# Proteins of an isolated ferrosome fraction from Desulfovibrio magneticus RS-1 (rows 1–153 of 613)

Ferrosomes are lipid-bounded, iron-rich granules found in the anaerobic bacterium Desulfovibrio magneticus RS-1, a proposed form of iron storage. They were isolated by lysing cells in a French pressure cell, filtering out intact cells, and pelleting dense material through a 65% sucrose cushion. The pellet was digested with trypsin and analysed by label-free LC-MS.

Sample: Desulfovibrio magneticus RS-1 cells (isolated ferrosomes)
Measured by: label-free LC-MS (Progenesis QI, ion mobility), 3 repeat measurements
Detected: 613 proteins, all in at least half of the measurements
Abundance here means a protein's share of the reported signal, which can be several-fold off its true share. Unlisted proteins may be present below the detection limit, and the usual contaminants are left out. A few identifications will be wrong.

| Rank | Gene or accession | Description | Amount (%) |
| --- | --- | --- | --- |
| 1 | VIMSS7649792 | DMR_28330 heavy metal translocating P-type ATPase family protein (RefSeq) | 17 |
| 2 | VIMSS7649793 | DMR_28340 hypothetical protein (RefSeq) | 7.7 |
| 3 | VIMSS7651294 | DMR_43090 putative outer membrane protein (RefSeq) | 2.5 |
| 4 | VIMSS7648211 | accC acetyl-CoA carboxylase biotin carboxylase subunit (RefSeq) | 2.4 |
| 5 | VIMSS7649791 | DMR_28320 hypothetical protein (RefSeq) | 2.4 |
| 6 | VIMSS7648531 | DMR_15880 hypothetical protein (RefSeq) | 2.2 |
| 7 | VIMSS7651580 | DMR_45940 two-component sensor histidine kinase (RefSeq) | 2.2 |
| 8 | VIMSS7647744 | DMR_08050 putative methyl-accepting chemotaxis protein (RefSeq) | 2.1 |
| 9 | VIMSS7648425 | DMR_14830 hypothetical protein (RefSeq) | 1.9 |
| 10 | VIMSS7647415 | atpA ATP synthase subunit alpha (RefSeq) | 1.6 |
| 11 | VIMSS7649903 | DMR_29410 putative protease Do (RefSeq) | 1.5 |
| 12 | VIMSS7649393 | proS prolyl-tRNA synthetase (RefSeq) | 1.4 |
| 13 | VIMSS7650781 | DMR_37990 hypothetical protein (RefSeq) | 1.4 |
| 14 | VIMSS7647417 | atpD ATP synthase subunit beta (RefSeq) | 1.2 |
| 15 | VIMSS7649490 | ilvE branched-chain-amino-acid aminotransferase (RefSeq) | 1.1 |
| 16 | VIMSS7647513 | frdA fumarate reductase flavoprotein subunit (RefSeq) | 0.91 |
| 17 | VIMSS7647815 | DMR_08750 methyl-accepting chemotaxis protein (RefSeq) | 0.91 |
| 18 | VIMSS7650776 | rpsB 30S ribosomal protein S2 (RefSeq) | 0.9 |
| 19 | VIMSS7648334 | DMR_13930 putative peptidoglycan-associated lipoprotein (RefSeq) | 0.87 |
| 20 | VIMSS7650798 | DMR_38160 hypothetical protein (RefSeq) | 0.86 |
| 21 | VIMSS7649839 | gap glyceraldehyde-3-phosphate dehydrogenase (RefSeq) | 0.77 |
| 22 | VIMSS7651440 | DMR_44550 hypothetical protein (RefSeq) | 0.73 |
| 23 | VIMSS7650138 | pnp polyribonucleotide nucleotidyltransferase (RefSeq) | 0.7 |
| 24 | VIMSS7648178 | rpsE 30S ribosomal protein S5 (RefSeq) | 0.67 |
| 25 | VIMSS7648176 | rplF 50S ribosomal protein L6 (RefSeq) | 0.6 |
| 26 | VIMSS7651579 | DMR_45930 aspartate aminotransferase (RefSeq) | 0.6 |
| 27 | VIMSS7648140 | feoB ferrous iron transport protein B (RefSeq) | 0.58 |
| 28 | VIMSS7647203 | groEL 60 kDa chaperonin (RefSeq) | 0.58 |
| 29 | VIMSS7650264 | DMR_32900 hypothetical protein (RefSeq) | 0.57 |
| 30 | VIMSS7649082 | lysA diaminopimelate decarboxylase (RefSeq) | 0.57 |
| 31 | VIMSS7647376 | glgP glycogen phosphorylase (RefSeq) | 0.56 |
| 32 | VIMSS7649608 | DMR_26490 putative ABC transporter ATP-binding protein (RefSeq) | 0.54 |
| 33 | VIMSS7649060 | glpX fructose-1,6-bisphosphatase class II (RefSeq) | 0.54 |
| 34 | VIMSS7650254 | DMR_32800 ROSMUCR family transcriptional regulator (RefSeq) | 0.52 |
| 35 | VIMSS7651376 | DMR_43910 hypothetical protein (RefSeq) | 0.51 |
| 36 | VIMSS7648647 | DMR_16990 putative phenylacetate-coenzyme A ligase (RefSeq) | 0.51 |
| 37 | VIMSS7651188 | DMR_42030 hypothetical protein (RefSeq) | 0.47 |
| 38 | VIMSS7648188 | rplQ 50S ribosomal protein L17 (RefSeq) | 0.45 |
| 39 | VIMSS7650092 | tuf elongation factor Tu (RefSeq) | 0.45 |
| 40 | VIMSS7648192 | DMR_12510 putative ABC transporter substrate binding protein precursor (RefSeq) | 0.44 |
| 41 | VIMSS7648559 | DMR_16150 hypothetical membrane protein (RefSeq) | 0.43 |
| 42 | VIMSS7648167 | rpsC 30S ribosomal protein S3 (RefSeq) | 0.43 |
| 43 | VIMSS7646964 | DMR_00340 methyl-accepting chemotaxis protein (RefSeq) | 0.43 |
| 44 | VIMSS7648507 | DMR_15640 putative methylamine utilization protein (RefSeq) | 0.41 |
| 45 | VIMSS7648014 | glnN glutamine synthetase type III (RefSeq) | 0.41 |
| 46 | VIMSS7648163 | rplW 50S ribosomal protein L23 (RefSeq) | 0.41 |
| 47 | VIMSS7648532 | DMR_15890 sulfite reductase gamma subunit (RefSeq) | 0.4 |
| 48 | VIMSS7648342 | DMR_14010 methyl-accepting chemotaxis protein (RefSeq) | 0.4 |
| 49 | VIMSS7649707 | DMR_27480 putative citrate synthase (RefSeq) | 0.39 |
| 50 | VIMSS7648158 | fusA elongation factor G (RefSeq) | 0.38 |
| 51 | VIMSS7647102 | DMR_01700 hypothetical protein (RefSeq) | 0.38 |
| 52 | VIMSS7648134 | DMR_11930 hypothetical protein (RefSeq) | 0.38 |
| 53 | VIMSS7649354 | efp elongation factor P (RefSeq) | 0.37 |
| 54 | VIMSS7650813 | DMR_38310 methyl-accepting chemotaxis protein (RefSeq) | 0.36 |
| 55 | VIMSS7648874 | DMR_19220 hypothetical protein (RefSeq) | 0.35 |
| 56 | VIMSS7647476 | aprA adenylylsulphate reductase alpha subunit (RefSeq) | 0.34 |
| 57 | VIMSS7648015 | DMR_10740 putative methyl-accepting chemotaxis protein (RefSeq) | 0.34 |
| 58 | VIMSS7649243 | glgA glycogen synthase (RefSeq) | 0.34 |
| 59 | VIMSS7649910 | rho transcription termination factor Rho (RefSeq) | 0.33 |
| 60 | VIMSS7651615 | DMR_46290 hypothetical protein (RefSeq) | 0.33 |
| 61 | VIMSS7651210 | DMR_42250 hypothetical protein (RefSeq) | 0.32 |
| 62 | VIMSS7651538 | DMR_45520 ketose-bisphosphate aldolase class-II family protein (RefSeq) | 0.31 |
| 63 | VIMSS7650980 | acpP acyl carrier protein (RefSeq) | 0.31 |
| 64 | VIMSS7650954 | rpmA 50S ribosomal protein L27 (RefSeq) | 0.3 |
| 65 | VIMSS7651596 | DMR_46100 methyl-accepting chemotaxis protein (RefSeq) | 0.3 |
| 66 | VIMSS7649187 | yajC preprotein translocase YajC subunit (RefSeq) | 0.28 |
| 67 | VIMSS7648168 | rplP 50S ribosomal protein L16 (RefSeq) | 0.28 |
| 68 | VIMSS7648017 | DMR_10760 RNA-binding protein (RefSeq) | 0.28 |
| 69 | VIMSS7648838 | DMR_18870 hypothetical protein (RefSeq) | 0.27 |
| 70 | VIMSS7648145 | nikA nickel ABC transporter substrate binding protein precursor (RefSeq) | 0.27 |
| 71 | VIMSS7651304 | rpsA 30S ribosomal protein S1 (RefSeq) | 0.27 |
| 72 | VIMSS7647413 | atpF ATP synthase subunit b (RefSeq) | 0.26 |
| 73 | VIMSS7648179 | rpmD 50S ribosomal protein L30 (RefSeq) | 0.26 |
| 74 | VIMSS7650083 | rpoB DNA-directed RNA polymerase beta subunit (RefSeq) | 0.25 |
| 75 | VIMSS7649200 | DMR_22450 ABC transporter substrate binding protein precursor (RefSeq) | 0.24 |
| 76 | VIMSS7649860 | DMR_29000 putative aminotransferase (RefSeq) | 0.24 |
| 77 | VIMSS7648545 | leuB 3-isopropylmalate dehydrogenase (RefSeq) | 0.24 |
| 78 | VIMSS7647708 | ahpC alkyl hydroperoxide reductase subunit C (RefSeq) | 0.23 |
| 79 | VIMSS7648001 | infC translation initiation factor IF-3 (RefSeq) | 0.23 |
| 80 | VIMSS7648171 | rplN 50S ribosomal protein L14 (RefSeq) | 0.23 |
| 81 | VIMSS7647747 | hemC porphobilinogen deaminase (RefSeq) | 0.23 |
| 82 | VIMSS7647297 | DMR_03610 sulfite reductase beta subunit (RefSeq) | 0.23 |
| 83 | VIMSS7650442 | rplS 50S ribosomal protein L19 (RefSeq) | 0.23 |
| 84 | VIMSS7649183 | DMR_22280 hypothetical protein (RefSeq) | 0.22 |
| 85 | VIMSS7650930 | DMR_39470 putative sulfate adenylyltransferase (RefSeq) | 0.22 |
| 86 | VIMSS7648623 | purD phosphoribosylamine--glycine ligase (RefSeq) | 0.21 |
| 87 | VIMSS7647454 | pyk pyruvate kinase (RefSeq) | 0.21 |
| 88 | VIMSS7648685 | dnaK chaperone protein DnaK (RefSeq) | 0.21 |
| 89 | VIMSS7647152 | DMR_02200 Asp/Glu racemase family protein (RefSeq) | 0.21 |
| 90 | VIMSS7650082 | rpoC DNA-directed RNA polymerase beta' subunit (RefSeq) | 0.21 |
| 91 | VIMSS7649647 | dapA dihydrodipicolinate synthase (RefSeq) | 0.21 |
| 92 | VIMSS7647406 | mreB rod shape-determining protein MreB (RefSeq) | 0.2 |
| 93 | VIMSS7650133 | infB translation initiation factor IF-2 (RefSeq) | 0.2 |
| 94 | VIMSS7647477 | qmoA quinone-interacting membrane-bound oxidoreductase complex subunit A (RefSeq) | 0.19 |
| 95 | VIMSS7649712 | rkpK UDP-glucose 6-dehydrogenase (RefSeq) | 0.19 |
| 96 | VIMSS7649768 | DMR_28090 putative pyruvate, water dikinase (RefSeq) | 0.19 |
| 97 | VIMSS7648162 | rplD 50S ribosomal protein L4 (RefSeq) | 0.19 |
| 98 | VIMSS7650884 | DMR_39010 peptidyl-prolyl cis-trans isomerase (RefSeq) | 0.19 |
| 99 | VIMSS7650943 | DMR_39600 hypothetical protein (RefSeq) | 0.18 |
| 100 | VIMSS7648173 | rplE 50S ribosomal protein L5 (RefSeq) | 0.18 |
| 101 | VIMSS7648330 | DMR_13890 putative protein TolQ (RefSeq) | 0.18 |
| 102 | VIMSS7651526 | fusA elongation factor G (RefSeq) | 0.17 |
| 103 | VIMSS7651002 | DMR_40190 hypothetical protein (RefSeq) | 0.17 |
| 104 | VIMSS7651003 | DMR_40200 hypothetical protein (RefSeq) | 0.17 |
| 105 | VIMSS7648089 |  | 0.17 |
| 106 | VIMSS7648186 | rpsD 30S ribosomal protein S4 (RefSeq) | 0.17 |
| 107 | VIMSS7649777 | tig trigger factor (RefSeq) | 0.16 |
| 108 | VIMSS7648625 | DMR_16770 methyl-accepting chemotaxis protein (RefSeq) | 0.16 |
| 109 | VIMSS7649769 | DMR_28100 putative pyruvate carboxylase (RefSeq) | 0.16 |
| 110 | VIMSS7649625 | DMR_26660 hypothetical protein (RefSeq) | 0.16 |
| 111 | VIMSS7649191 | DMR_22360 hypothetical protein (RefSeq) | 0.16 |
| 112 | VIMSS7651269 | DMR_42840 hypothetical protein (RefSeq) | 0.16 |
| 113 | VIMSS7648236 | DMR_12950 Fe hydrogenase small subunit (RefSeq) | 0.16 |
| 114 | VIMSS7650982 | glyA serine hydroxymethyltransferase (RefSeq) | 0.16 |
| 115 | VIMSS7650837 | DMR_38540 hypothetical protein (RefSeq) | 0.16 |
| 116 | VIMSS7648959 | nifJ pyruvate-flavodoxin oxidoreductase (RefSeq) | 0.15 |
| 117 | VIMSS7648940 | DMR_19880 hypothetical protein (RefSeq) | 0.15 |
| 118 | VIMSS7651546 | DMR_45600 branched-chain amino acid ABC transporter substrate binding protein precursor (RefSeq) | 0.15 |
| 119 | VIMSS7648956 | DMR_20040 CoA-binding domain protein (RefSeq) | 0.15 |
| 120 | VIMSS7648180 | rplO 50S ribosomal protein L15 (RefSeq) | 0.15 |
| 121 | VIMSS7651483 | DMR_44980 transaldolase family protein (RefSeq) | 0.14 |
| 122 | VIMSS7648542 | leuA 2-isopropylmalate synthase (RefSeq) | 0.14 |
| 123 | VIMSS7650409 | DMR_34340 NADP-dependent malic enzyme (RefSeq) | 0.14 |
| 124 | VIMSS7649572 |  | 0.14 |
| 125 | VIMSS7651255 | DMR_42700 putative acyl-CoA dehydrogenase (RefSeq) | 0.14 |
| 126 | VIMSS7649838 | DMR_28780 putative cation translocating P-type ATPase (RefSeq) | 0.14 |
| 127 | VIMSS7647442 | DMR_05050 hypothetical protein (RefSeq) | 0.14 |
| 128 | VIMSS7651119 | DMR_41360 hypothetical protein (RefSeq) | 0.14 |
| 129 | VIMSS7649135 | DMR_21820 hypothetical protein (RefSeq) | 0.13 |
| 130 | VIMSS7650880 | DMR_38970 putative ABC transporter substrate binding protein precursor (RefSeq) | 0.13 |
| 131 | VIMSS7647437 | tpx thiol peroxidase (RefSeq) | 0.13 |
| 132 | VIMSS7651293 | DMR_43080 hypothetical protein (RefSeq) | 0.13 |
| 133 | VIMSS7648615 | DMR_16670 hypothetical protein (RefSeq) | 0.13 |
| 134 | VIMSS7648237 | DMR_12960 Fe hydrogenase large subunit (RefSeq) | 0.13 |
| 135 | VIMSS7649638 | gmd GDP-mannose 4,6-dehydratase (RefSeq) | 0.13 |
| 136 | VIMSS7648549 | asd aspartate-semialdehyde dehydrogenase (RefSeq) | 0.13 |
| 137 | VIMSS7648626 | DMR_16780 methyl-accepting chemotaxis protein (RefSeq) | 0.13 |
| 138 | VIMSS7647416 | atpG ATP synthase gamma chain (RefSeq) | 0.13 |
| 139 | VIMSS7648826 | ppiB peptidyl-prolyl cis-trans isomerase B (RefSeq) | 0.13 |
| 140 | VIMSS7647414 | atpH ATP synthase subunit delta (RefSeq) | 0.12 |
| 141 | VIMSS7650826 | DMR_38440 hypothetical protein (RefSeq) | 0.12 |
| 142 | VIMSS7650786 | DMR_38040 hypothetical protein (RefSeq) | 0.12 |
| 143 | VIMSS7651043 | DMR_40600 hypothetical protein (RefSeq) | 0.12 |
| 144 | VIMSS7648164 | rplB 50S ribosomal protein L2 (RefSeq) | 0.12 |
| 145 | VIMSS7648002 | rpmI 50S ribosomal protein L35 (RefSeq) | 0.12 |
| 146 | VIMSS7651450 | lon ATP-dependent protease La (RefSeq) | 0.12 |
| 147 | VIMSS7648958 | DMR_20060 FAD linked oxidase (RefSeq) | 0.12 |
| 148 | VIMSS7648156 | rpsL 30S ribosomal protein S12 (RefSeq) | 0.12 |
| 149 | VIMSS7648147 | DMR_12060 ABC transporter substrate binding protein precursor (RefSeq) | 0.12 |
| 150 | VIMSS7650464 | DMR_34880 nitrogen regulatory protein P-II (RefSeq) | 0.12 |
| 151 | VIMSS7650069 | DMR_31020 amino acid ABC transporter substrate binding protein precursor (RefSeq) | 0.12 |
| 152 | VIMSS7647073 | DMR_01410 hypothetical protein (RefSeq) | 0.11 |
| 153 | VIMSS7647412 | atpF ATP synthase subunit b (RefSeq) | 0.11 |

A heavy-metal-translocating P1B-type ATPase (DMR_28330) dominates the fraction, and the hypothetical proteins encoded next to it (DMR_28340 and DMR_28320) are also near the top; together these fit the ferrosome-associated proteins the study set out to find. The pellet is a crude preparation, so it also contains ATP synthase, ribosomal proteins, chemotaxis receptors and outer membrane proteins that co-sediment with membranes and other dense material. The three replicates are repeat runs of one preparation.